**SGF14e – SGF14e in Glycine max [E9KNA7]**

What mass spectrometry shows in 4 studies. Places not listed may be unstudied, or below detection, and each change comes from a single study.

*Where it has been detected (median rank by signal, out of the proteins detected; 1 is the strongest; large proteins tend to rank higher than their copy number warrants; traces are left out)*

* seed; rank 1600 of 3500 (1 study)
* radicle; rank 2100 of 3100 (1 study)
* root; rank 2800 of 5500 (1 study)

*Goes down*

* Tetranychus urticae infestation (21 days) vs not infested [leaves of soybean plants (Glycine max)]: quantified only in control 21 days (n=3)